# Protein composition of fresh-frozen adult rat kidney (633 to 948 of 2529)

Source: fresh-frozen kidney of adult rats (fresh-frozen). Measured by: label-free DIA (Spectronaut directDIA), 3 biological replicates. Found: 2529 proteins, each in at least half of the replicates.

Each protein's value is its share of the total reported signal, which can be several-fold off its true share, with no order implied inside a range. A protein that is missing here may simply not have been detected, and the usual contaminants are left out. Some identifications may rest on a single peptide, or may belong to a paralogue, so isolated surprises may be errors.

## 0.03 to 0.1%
Symbol	Accession	Description
Acly	G3V888	ATP-citrate synthase
Alad	P06214	Delta-aminolevulinic acid dehydratase
Cst3	P14841	Cystatin-C
Dbt	B2GV15	Dihydrolipoamide acetyltransferase component of pyruvate dehydrogenase complex
Ephx2	P80299	Bifunctional epoxide hydrolase 2
Fabp9	P55054	Fatty acid-binding protein 9
Hnrnpl	F1LQ48	Heterogeneous nuclear ribonucleoprotein L
Ints6l	A0A0G2K0J8	Integrator complex subunit 6 like
Lamc1	F1MAA7	Laminin subunit gamma-1
Mtarc2	O88994	Mitochondrial amidoxime reducing component 2
Palm	Q920Q0	Paralemmin-1
Rps27l	P24051	Small ribosomal subunit protein eS27-like
Thnsl2	Q5M7T9	Threonine synthase-like 2

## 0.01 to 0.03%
Gene	Accession	Protein name
Aars1	P50475	Alanine--tRNA ligase, cytoplasmic
Aass	A2VCW9	Alpha-aminoadipic semialdehyde synthase, mitochondrial
Abat	P50554	4-aminobutyrate aminotransferase, mitochondrial
Abcd3	P16970	ATP-binding cassette sub-family D member 3
Abcg2	Q80W57	Broad substrate specificity ATP-binding cassette transporter ABCG2
Abracl	A0A8I6G8K6	
Acad10	A0A8I6A4Z6	Acyl-CoA dehydrogenase family, member 10
Acad8	A0A8I5ZQL5	Isobutyryl-CoA dehydrogenase, mitochondrial
Acads	P15651	Short-chain specific acyl-CoA dehydrogenase, mitochondrial
Acmsd	Q8R5M5	2-amino-3-carboxymuconate-6-semialdehyde decarboxylase
Acsl1	P18163	Long-chain-fatty-acid--CoA ligase 1
Acsl5	O88813	Long-chain-fatty-acid--CoA ligase 5
Acsl6	P33124	Long-chain-fatty-acid--CoA ligase 6
Acsm3	Q6SKG1	Acyl-coenzyme A synthetase ACSM3, mitochondrial
Acss2	A0A8I6GJ11	Propionate--CoA ligase
Add1	Q63028	Alpha-adducin
Add3	Q62847	Gamma-adducin
Afmid	M0RC77	Kynurenine formamidase
Agmat	Q0D2L3	Guanidino acid hydrolase, mitochondrial
Agt	P01015	Angiotensinogen
Ahcyl1	A0A8L2UQN5	Adenosylhomocysteinase-like 1
Ak1	P39069	Adenylate kinase isoenzyme 1
Akap2	A0A8I5Y1X4	
Akr1b10	Q6AY99	aldose reductase
Aldh1l1	P28037	Cytosolic 10-formyltetrahydrofolate dehydrogenase
Alpl	P08289	Alkaline phosphatase, tissue-nonspecific isozyme
Alyref	M0RBB1	Aly/REF export factor
Anp32b	Q9EST6	Acidic leucine-rich nuclear phosphoprotein 32 family member B
Anxa11	F7FLB7	Annexin
Anxa2	Q07936	Annexin A2
Anxa3	P14669	Annexin A3
Ap1b1	A0A0G2K2V2	AP complex subunit beta
Ap2b1	P62944	AP-2 complex subunit beta
Apoa2	P04638	Apolipoprotein A-II
Apoc3	A0A0H2UI39	Apolipoprotein C-III
Apoh	Q5I0M1	
Apoo	A0A8I6A768	MICOS complex subunit
Arl8b	Q66HA6	ADP-ribosylation factor-like protein 8B
Arpc2	P85970	Actin-related protein 2/3 complex subunit 2
Arpc3	B2GV73	Actin-related protein 2/3 complex subunit 3
Aspa	Q9R1T5	Aspartoacylase
Asrgl1	Q8VI04	Isoaspartyl peptidase/L-asparaginase
Atic	O35567	Bifunctional purine biosynthesis protein ATIC
Atp2a2	P11507	Sarcoplasmic/endoplasmic reticulum calcium ATPase 2
Atp6v0d1	A0A8I6AMP1	V-type proton ATPase subunit
Atp6v1c1	Q5FVI6	V-type proton ATPase subunit C 1
Atp6v1h	A0A8I6ACJ2	V-type proton ATPase subunit H
B0BNC9	B0BNC9	Quinone oxidoreductase-like protein 2
B2m	P07151	Beta-2-microglobulin
Bcam	Q9ESS6	Basal cell adhesion molecule
Bcap31	A0A0G2JXK2	B-cell receptor-associated protein
Bcat2	O35854	Branched-chain-amino-acid aminotransferase, mitochondrial
Bckdhb	P35738	2-oxoisovalerate dehydrogenase subunit beta, mitochondrial
Bdh1	P29147	D-beta-hydroxybutyrate dehydrogenase, mitochondrial
Bhmt	A0A0G2JSK9	Betaine-homocysteine S-methyltransferase
Blvrb	B5DF65	
Btf3	A0A8I5Y6L8	Transcription factor BTF3
C1qbp	O35796	Complement component 1 Q subcomponent-binding protein, mitochondrial
Ca12	A0A8I6AH35	Carbonic anhydrase
Ca5b	Q66HG6	Carbonic anhydrase 5B, mitochondrial
Calu	G3V6S3	Calumenin
Cand1	P97536	Cullin-associated NEDD8-dissociated protein 1
Cap1	Q08163	Adenylyl cyclase-associated protein 1
Capza1	B2GUZ5	F-actin-capping protein subunit alpha-1
Capza2	Q3T1K5	F-actin-capping protein subunit alpha-2
Cbr4	Q7TS56	3-oxoacyl-[acyl-carrier-protein] reductase
Cct4	Q7TPB1	T-complex protein 1 subunit delta
Cct8	D4ACB8	T-complex protein 1 subunit theta
Cd59	P27274	CD59 glycoprotein
Cdh16	A0A8I5Y838	Cadherin-16
Cdhr5	Q9JIK1	Cadherin-related family member 5
Cdk16	Q63686	Cyclin-dependent kinase 16
Ces2a	Q8K3R0	Pyrethroid hydrolase Ces2a
Cisd2	D4AAE9	CDGSH iron sulfur domain 2
Cisd3	A0A0G2JW34	CDGSH iron sulfur domain 3
Ckb	P07335	Creatine kinase B-type
Ckmt1	Q5BJT9	Creatine kinase U-type, mitochondrial
Cltrn	Q9ESG3	Collectrin
Clybl	Q5I0K3	Citramalyl-CoA lyase, mitochondrial
Cnn3	P37397	Calponin-3
Col12a1	A0A0G2KAJ7	Collagen type XII alpha 1 chain
Col1a2	P02466	Collagen alpha-2(I) chain
Col4a1	A0A8I6AFK7	Collagen type IV alpha 1 chain
Col6a5	A0A0G2JTX7	Collagen alpha-5(VI) chain
Copa	A0A8I5ZNF1	Coatomer subunit alpha
Copb1	P23514	Coatomer subunit beta
Coro1b	A0A8I5ZSU6	Coronin
Cox7a2l	A0A8I6GHX2	Cytochrome c oxidase subunit 7A2-like, mitochondrial
Cp	A0A0G2K9I6	Ceruloplasmin
Cpt2	A0A8I5ZV78	Carnitine O-palmitoyltransferase 2, mitochondrial
Crat	Q704S8	Carnitine O-acetyltransferase
Csrp1	P47875	Cysteine and glycine-rich protein 1
Ctnna1	Q5U302	Catenin alpha-1
Ctnnd1	A0A0G2JXM1	Catenin delta 1
Cttn	Q66HL2	Src substrate cortactin
Cyb5r3	P20070	NADH-cytochrome b5 reductase 3
Cyp2c23	P24470	Cytochrome P450 2C23
Dars1	P15178	Aspartate--tRNA ligase, cytoplasmic
Dcn	Q01129	Decorin
Dctn2	Q6AYH5	Dynactin subunit 2
Ddost	Q641Y0	Dolichyl-diphosphooligosaccharide--protein glycosyltransferase 48 kDa subunit
Ddt	P80254	D-dopachrome decarboxylase
Ddx5	Q6AYI1	Probable ATP-dependent RNA helicase DDX5
Dhfr	Q920D2	Dihydrofolate reductase
Dhtkd1	Q4KLP0	2-oxoadipate dehydrogenase complex component E1
Dnpep	A0A8I6A8L3	Aspartyl aminopeptidase
Dpys	Q63150	Dihydropyrimidinase
Echdc3	Q3MIE0	Enoyl-CoA hydratase domain-containing protein 3, mitochondrial
Eef1g	Q68FR6	Elongation factor 1-gamma
Eif1	F7F845	Eukaryotic translation initiation factor 1
Eif4a1	F7F7A6	RNA helicase
Elob	P62870	Elongin-B
Epb41	A0A8I5Y1T6	Protein 4.1
Erp29	P52555	Endoplasmic reticulum resident protein 29
Erp44	Q5VLR5	
Fabp5	P55053	Fatty acid-binding protein 5
Fgg	P02680	Fibrinogen gamma chain
Fkbp1a	Q62658	Peptidyl-prolyl cis-trans isomerase FKBP1A
Fkbp2	A0A8I6GH88	peptidylprolyl isomerase
Flna	C0JPT7	
Fn1	A0A8I6A5M1	Fibronectin
Fn3k	A0A8I6ALE2	protein-ribulosamine 3-kinase
Folh1	P70627	Glutamate carboxypeptidase 2
Fus	Q5PQK2	Fus RNA binding protein
G6pc1	P43428	Glucose-6-phosphatase catalytic subunit 1
Ganab	A0A8I6GFL3	Glucosidase II alpha subunit
Gba3	A0A0G2JVP8	Cytosolic beta-glucosidase
Gda	Q9WTT6	Guanine deaminase
Ggt1	P07314	Glutathione hydrolase 1 proenzyme
Glod4	Q5I0D1	Glyoxalase domain-containing protein 4
Glrx3	Q9JLZ1	Glutaredoxin-3
Gnb1	P54311	Guanine nucleotide-binding protein G(I)/G(S)/G(T) subunit beta-1
Gns	Q32KJ5	N-acetylglucosamine-6-sulfatase
Gstm2	P08010	Glutathione S-transferase Mu 2
Gstt2	P30713	Glutathione S-transferase theta-2
H1-1	D4A3K5	Histone H1.1
H1-4	P15865	Histone H1.4
Hdac1	Q4QQW4	Histone deacetylase 1
Hexa	Q641X3	Beta-hexosaminidase subunit alpha
Hexb	Q6AXR4	Beta-hexosaminidase subunit beta
Hgd	G3V6C2	Homogentisate 1,2-dioxygenase
Hk1	A0A8I6AJ28	hexokinase
Hmgcl	A0A8I5ZY90	Hydroxymethylglutaryl-CoA lyase, mitochondrial
Hnrnpa1	P04256	Heterogeneous nuclear ribonucleoprotein A1
Hnrnpab	A0A8J8XXQ6	Heterogeneous nuclear ribonucleoprotein A/B
Hnrnpm	Q62826	Heterogeneous nuclear ribonucleoprotein M
Hras	P20171	GTPase HRas
Hsd11b2	P50233	11-beta-hydroxysteroid dehydrogenase type 2
Idh3g	A0A8I6GDC1	Isocitrate dehydrogenase [NAD] subunit, mitochondrial
Igtp	A0A8I5ZSB0	Interferon gamma induced GTPase
Impa1	F1M978	Inositol-1-monophosphatase
Itga6	A0A8I6AJE9	Integrin subunit alpha 6
Itgb1	A0A8I6GKJ1	Integrin beta
Itpr1	P29994	Inositol 1,4,5-trisphosphate-gated calcium channel ITPR1
Kmo	O88867	Kynurenine 3-monooxygenase
Kpnb1	F2Z3Q8	Importin subunit beta-1
Kras	P08644	GTPase KRas
L3hypdh	D3ZV91	
Lamb1	A0A8I5ZQ25	Laminin subunit beta-1
Lamp2	P17046	Lysosome-associated membrane glycoprotein 2
Lamtor5	D3ZF11	Ragulator complex protein LAMTOR5
Lcp1	A0A8I6G984	Lymphocyte cytosolic protein 1
Letm1	Q5XIN6	Mitochondrial proton/calcium exchanger protein
Lgals1	P11762	Galectin-1
Lman2	F7FPK8	Lectin, mannose-binding 2
Lmnb1	G3V7U4	Lamin-B1
Lpp	Q5XI07	Lipoma-preferred partner homolog
Lrrc59	Q5RJR8	Leucine-rich repeat-containing protein 59
Lypla1	P70470	Acyl-protein thioesterase 1
Map4	A0A8L2QPR2	Microtubule-associated protein
Mapk1	P63086	Mitogen-activated protein kinase 1
Mcee	D4A197	Methylmalonyl CoA epimerase
Me1	A0A0G2K1S6	Malic enzyme
Mep1a	Q64230	Meprin A subunit alpha
Mfsd4b1	A0A8I6ALA4	Major facilitator superfamily domain containing 4B2 like 1
Mlec	Q5FVQ4	Malectin
Mmut	A0A8I6A0B2	Methylmalonyl-CoA mutase, mitochondrial
Mt-nd5	P11661	NADH-ubiquinone oxidoreductase chain 5
Mtch2	A0A0G2K459	Mitochondrial carrier 2
Mthfs	A0A8I6AG23	5-formyltetrahydrofolate cyclo-ligase
Mtpn	P62775	Myotrophin
Mvp	Q62667	Major vault protein
Myh11	E9PTU4	Myosin-10
Nans	A0A8I6GKW3	N-acetylneuraminate-9-phosphate synthase
Nat8	Q9QXT3	N-acetyltransferase 8
Nat8b	Q9JIY6	N-acetyltransferase 8B
Naxe	B0BNM1	NAD(P)H-hydrate epimerase
Ndufa1	F7FC95	Ring finger protein 113A1
Ndufa12	F1LXA0	NADH dehydrogenase [ubiquinone] 1 alpha subcomplex subunit 12
Ndufa5	Q63362	NADH dehydrogenase [ubiquinone] 1 alpha subcomplex subunit 5
Ndufa9	Q5BK63	NADH dehydrogenase [ubiquinone] 1 alpha subcomplex subunit 9, mitochondrial
Ndufab1	D3ZF13	Acyl carrier protein
Ndufb1	P0DN35	NADH dehydrogenase [ubiquinone] 1 beta subcomplex subunit 1
Ndufb4	A0A8I5ZPY8	NADH dehydrogenase [ubiquinone] 1 beta subcomplex subunit 4
Ndufb8	F7F9K9	
Ndufs5	B5DEL8	NADH dehydrogenase [ubiquinone] iron-sulfur protein 5
Ndufs8	A0A8I6AL00	NADH dehydrogenase [ubiquinone] iron-sulfur protein 8, mitochondrial
Ndufv3	Q6PCU8	NADH dehydrogenase [ubiquinone] flavoprotein 3, mitochondrial
Nfs1	Q99P39	Cysteine desulfurase
Nherf2	Q920G2	Na(+)/H(+) exchange regulatory cofactor NHE-RF2
Nid2	B5DFC9	Nidogen-2
Nutf2	P61972	Nuclear transport factor 2
Ola1	A0JPJ7	Obg-like ATPase 1
P01836	P01836	Ig kappa chain C region, A allele
Pa2g4	Q6AYD3	Proliferation-associated protein 2G4
Paics	P51583	Bifunctional phosphoribosylaminoimidazole carboxylase/phosphoribosylaminoimidazole succinocarboxamide synthetase
Pdcd6ip	A0A140TAA4	Programmed cell death 6-interacting protein
Pdhx	A0A0G2JZH8	Dihydrolipoamide acetyltransferase component of pyruvate dehydrogenase complex
Pdia6	Q63081	Protein disulfide-isomerase A6
Pgam2	P16290	Phosphoglycerate mutase 2
Pgls	P85971	6-phosphogluconolactonase
Phyh	P57093	Phytanoyl-CoA dioxygenase, peroxisomal
Pklr	P12928	Pyruvate kinase PKLR
Plpbp	A0A8I5YBG7	Pyridoxal phosphate homeostasis protein
Pm20d1	F1M0Q9	N-fatty-acyl-amino acid synthase/hydrolase PM20D1
Pmm2	F7F1X7	Phosphomannomutase
Por	P00388	NADPH--cytochrome P450 reductase
Ppa1	A0A0G2JUD2	
Ppa2	A0A8I5ZZ13	
Ppic	F7FHM1	Peptidyl-prolyl cis-trans isomerase
Ppp2r1a	Q5XI34	Protein phosphatase 2 scaffold subunit A alpha
Psma2	P17220	Proteasome subunit alpha type-2
Psma3	P18422	Proteasome subunit alpha type-3
Psma6	P60901	Proteasome subunit alpha type-6
Psmb5	G3V7Q6	Proteasome subunit beta
Psmb6	P28073	Proteasome subunit beta type-6
Psmb7	Q9JHW0	Proteasome subunit beta type-7
Psmc3	Q63569	26S proteasome regulatory subunit 6A
Psmd11	F1LMZ8	26S proteasome non-ATPase regulatory subunit 11
Ptgr2	Q5BK81	Prostaglandin reductase 2
Pygm	G3V8V3	Alpha-1,4 glucan phosphorylase
Qprt	Q5I0M2	Nicotinate-nucleotide pyrophosphorylase [carboxylating]
Rab2a	A0A8I6A522	small monomeric GTPase
Rad23b	Q4KMA2	UV excision repair protein RAD23 homolog B
Rap1b	Q62636	Ras-related protein Rap-1b
Rdh16	P50170	Retinol dehydrogenase 16
Rdx	A0A0G2K095	Radixin
Rhoc	B2RYP0	Ras homolog gene family, member C
Rmdn1	Q4G069	Regulator of microtubule dynamics protein 1
Rpl23	P62832	Large ribosomal subunit protein uL14
Rplp1	P19944	Large ribosomal subunit protein P1
Rpn1	Q6P7A7	Dolichyl-diphosphooligosaccharide--protein glycosyltransferase subunit 1
Rps10	P63326	Small ribosomal subunit protein eS10
Rps15	P62845	Small ribosomal subunit protein uS19
Rps23	P62268	Small ribosomal subunit protein uS12
Rps5	A0A0G2K200	Small ribosomal subunit protein uS7
RT1-A2	A0A8J8XB15	
Rtcb	Q6AYT3	RNA-splicing ligase RtcB homolog
S100a6	P05964	Protein S100-A6
Samm50	Q6AXV4	Sorting and assembly machinery component 50 homolog
Sar1b	Q5HZY2	Small COPII coat GTPase SAR1B
Sccpdh	Q6AY30	Saccharopine dehydrogenase-like oxidoreductase
Scly	Q68FT9	Selenocysteine lyase
Sec31a	Q9Z2Q1	Protein transport protein Sec31A
Sephs2	A1A5S4	
Serpinh1	Q5RJR9	
Shmt1	A0A8I5ZKU9	Serine hydroxymethyltransferase
Slc25a12	F1LX07	Electrogenic aspartate/glutamate antiporter SLC25A12, mitochondrial
Slc6a19	Q2A865	Sodium-dependent neutral amino acid transporter B(0)AT1
Slc7a9	P82252	b(0,+)-type amino acid transporter 1
Snd1	Q66X93	Staphylococcal nuclease domain-containing protein 1
Snx12	D4A719	Sorting nexin 12
Snx2	B2RYP4	Sorting nexin-2
Snx6	A0A8I5ZS69	Sorting nexin
Sptbn2	Q9QWN8	Spectrin beta chain, non-erythrocytic 2
Srsf1	A0A8I6GMR8	Serine/arginine-rich splicing factor 1
Srsf3	A0A8I6A2P1	Serine and arginine rich splicing factor 3
Srsf4	G3V798	Serine and arginine rich splicing factor 4
Ssr1	A0A8I5ZVE2	Translocon-associated protein subunit alpha
Stip1	O35814	Stress-induced-phosphoprotein 1
Sugct	Q68FU4	Succinyl-CoA:glutarate CoA-transferase
Sult1c2al1	A0A0G2JZU5	Sulfotransferase
Susd2	A0A0G2K0Q8	Sushi domain containing 2
Tardbp	A0A8I6GLU8	TAR DNA-binding protein 43
Tbca	Q6PEC1	Tubulin-specific chaperone A
Timm13	P62076	Mitochondrial import inner membrane translocase subunit Tim13
Tinag	Q66HF6	Tubulointerstitial nephritis antigen-like
Tln1	A0A8I6ABG6	Talin 1
Tns1	A0A8I5Y194	Tensin 1
Tpd52	A0A0G2K865	Tumor protein D52
Tpm3	Q63610	Tropomyosin alpha-3 chain
Tpm4	P09495	Tropomyosin alpha-4 chain
Tpmt	Q9Z0T0	Thiopurine S-methyltransferase
Tpp1	Q9EQV6	Tripeptidyl-peptidase 1
Tpt1	P63029	Translationally-controlled tumor protein
Ttc36	Q66H45	Tetratricopeptide repeat protein 36
Tubb4a	B4F7C2	
Twf1	Q5RJR2	Twinfilin-1
Txn2	P97615	Thioredoxin, mitochondrial
Txnrd1	O89049	Thioredoxin reductase 1, cytoplasmic
Ugdh	G3V6C4	UDP-glucose 6-dehydrogenase
Uqcr10	B2RYX1	Complex III subunit 9
Ush1c	A0A8I5Y9F7	USH1 protein network component harmonin
Uso1	P41542	General vesicular transport factor p115
Usp5	D3ZVQ0	Ubiquitin carboxyl-terminal hydrolase
Vamp8	Q9WUF4	Vesicle-associated membrane protein 8
Vapa	A0A8I5ZVH7	Vesicle-associated membrane protein-associated protein A
Vdac3	Q9R1Z0	Non-selective voltage-gated ion channel VDAC3
Xdh	F1LQS6	Xanthine dehydrogenase/oxidase
Xpnpep1	A0A0G2JV31	X-prolyl aminopeptidase 1
Xpnpep2	Q99MA2	Xaa-Pro aminopeptidase 2
Ywhab	P35213	14-3-3 protein beta/alpha
Ywhag	P61983	14-3-3 protein gamma